RBM25, RNA binding motif protein 25 in Gallus gallus

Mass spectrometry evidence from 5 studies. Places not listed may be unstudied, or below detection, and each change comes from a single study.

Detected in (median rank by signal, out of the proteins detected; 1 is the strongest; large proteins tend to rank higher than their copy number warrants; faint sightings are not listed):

- DT40 cells	#820 of 5100 (2 studies, 740 to 900)
- embryonic fibroblasts	#970 of 2300 (1 study)
- brain	#2300 of 6300 (1 study)
- liver	#2300 of 5300 (1 study)

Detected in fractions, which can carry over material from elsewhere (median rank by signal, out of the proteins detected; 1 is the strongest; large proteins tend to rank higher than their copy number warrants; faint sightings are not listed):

- DT40 cells, chromatin	#410 of 4200 (1 study)